# A0A1X9RKF2 (Mediator of DNA damage checkpoint protein 1), Xenopus laevis

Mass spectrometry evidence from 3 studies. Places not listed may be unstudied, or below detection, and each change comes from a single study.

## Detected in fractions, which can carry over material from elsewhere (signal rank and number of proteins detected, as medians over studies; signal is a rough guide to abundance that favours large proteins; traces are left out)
  egg extract, chromatin [rank 250 of 1100 (2 studies, 170 to 340)]

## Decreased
  UV-C irradiated DNA vs untreated DNA — sperm chromatin re-isolated from Xenopus laevis egg extract — 2.4-fold (n=4)

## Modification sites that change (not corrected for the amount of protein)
  S1307 phosphorylation (A0A1X9RKF2): Gwl depletion vs control antibody, at germinal vesicle breakdown — progesterone-matured Xenopus laevis oocytes injected with HA-TRIM21 mRNA — quantified only in control GVBD (n=5)
  S1307 phosphorylation (A0A1X9RKF2): Gwl depletion vs control antibody, 4 h after germinal vesicle breakdown — progesterone-matured Xenopus laevis oocytes injected with HA-TRIM21 mRNA — quantified only in control GVBD+4h (n=5)
  S1311 phosphorylation (A0A1X9RKF2): Gwl depletion vs control antibody, at germinal vesicle breakdown — progesterone-matured Xenopus laevis oocytes injected with HA-TRIM21 mRNA — quantified only in control GVBD (n=5)
  S1311 phosphorylation (A0A1X9RKF2): Gwl depletion vs control antibody, 4 h after germinal vesicle breakdown — progesterone-matured Xenopus laevis oocytes injected with HA-TRIM21 mRNA — quantified only in control GVBD+4h (n=5)
  S1673 phosphorylation (A0A1X9RKF2): Gwl depletion vs control antibody, 4 h after germinal vesicle breakdown — progesterone-matured Xenopus laevis oocytes injected with HA-TRIM21 mRNA — 13-fold lower (n=5)
  T1308 phosphorylation (A0A1X9RKF2): Gwl depletion vs control antibody, at germinal vesicle breakdown — progesterone-matured Xenopus laevis oocytes injected with HA-TRIM21 mRNA — quantified only in control GVBD (n=5)
  T1308 phosphorylation (A0A1X9RKF2): Gwl depletion vs control antibody, 4 h after germinal vesicle breakdown — progesterone-matured Xenopus laevis oocytes injected with HA-TRIM21 mRNA — quantified only in control GVBD+4h (n=5)